E3 ubiquitin-protein ligase UBR5 (Ubr5), Rattus norvegicus [Q62671]

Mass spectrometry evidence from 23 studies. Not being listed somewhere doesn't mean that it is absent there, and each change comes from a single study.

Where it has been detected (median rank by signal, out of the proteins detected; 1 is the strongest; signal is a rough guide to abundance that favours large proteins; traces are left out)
heart primordium: no. 900 of 7200 (1 study)
INS-1 832/13 cells: no. 890 of 3200 (1 study)
primitive heart tube: no. 1400 of 7100 (1 study)
R28 cells: no. 1200 of 4200 (1 study)
astrocytes: no. 1700 of 3700 (1 study)
INS-1 cells: no. 2100 of 5000 (1 study)
spermatids: no. 2000 of 4200 (1 study)
spermatocytes: no. 2000 of 4300 (1 study)
frontal cortex: no. 2600 of 6700 (1 study)
testis: no. 2200 of 4200 (2 studies, 770 to 3700)
NR8383 cells: no. 2800 of 6000 (1 study)
prostate: no. 2300 of 3900 (1 study)
kidney: no. 2700 of 5000 (2 studies, 1000 to 4400)
bone marrow mesenchymal stromal cells: no. 3300 of 7300 (1 study)
INS-1E cells: no. 3900 of 10000 (1 study)
oligodendrocyte precursor cells: no. 2300 of 3400 (1 study)
PC12 cells: no. 2500 of 3900 (1 study)
thymus: no. 2600 of 3800 (1 study)
neurointermediate lobe of pituitary: no. 4300 of 7400 (2 studies, 3700 to 4900)

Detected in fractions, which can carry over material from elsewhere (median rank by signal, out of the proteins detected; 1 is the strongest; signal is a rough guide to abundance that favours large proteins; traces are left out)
L6 myoblasts, membranes: no. 1800 of 6200 (1 study)

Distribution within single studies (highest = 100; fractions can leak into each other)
brain 100, testis 6, spleen 3
fractions of INS-1E cells: nucleus 100, membranes 75, whole 60, cytoplasm 50

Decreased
rat INS-1E insulinoma cells; thapsigargin 200 nM (24 h) vs untreated: 1.4-fold (n=2)
membrane-enriched fraction of rat L6 myoblast cell line differentiated into myotubes; 1 day of differentiation vs undifferentiated myoblasts: 1.3-fold (n=3)
membrane-enriched fraction of rat L6 myoblast cell line differentiated into myotubes; 3 days of differentiation vs undifferentiated myoblasts: 1.4-fold (n=3)
membrane-enriched fraction of rat L6 myoblast cell line differentiated into myotubes; 7-day myotubes vs undifferentiated myoblasts: 1.6-fold (n=3)
rat RCS chondrosarcoma cells; Torin1 vs untreated, wild type: 1.5-fold (n=4)

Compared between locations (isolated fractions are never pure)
Rattus norvegicus INS-1E cells; cytoplasm vs total lysate: 1.5-fold lower (n=3)